**Rltpr Leucine-rich repeat-containing protein 16C, Mus musculus**

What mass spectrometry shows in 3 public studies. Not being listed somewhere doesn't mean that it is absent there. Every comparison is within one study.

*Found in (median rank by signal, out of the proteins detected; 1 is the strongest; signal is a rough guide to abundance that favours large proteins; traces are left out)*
* Th17 cells	rank 1100 of 6000 (1 study)

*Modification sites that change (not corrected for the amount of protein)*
* S1193 phosphorylation (S0DHL8): pilocarpine-induced status epilepticus vs mock treatment, both 4 h after, diazepam given to both — hippocampus of adult male C57BL/6N mice — 1.3x higher (n=4)
* S1343 phosphorylation (S0DHL8): high KCl (56 mM, 5 min) vs low KCl (5.6 mM, 5 min) — cultured hippocampal neurons from mouse embryos (DIV21) — 1.6x lower (n=4)
* S1357 phosphorylation (S0DHL8): high KCl (56 mM, 5 min) vs low KCl (5.6 mM, 5 min) — cultured hippocampal neurons from mouse embryos (DIV21) — 1.7x lower (n=4)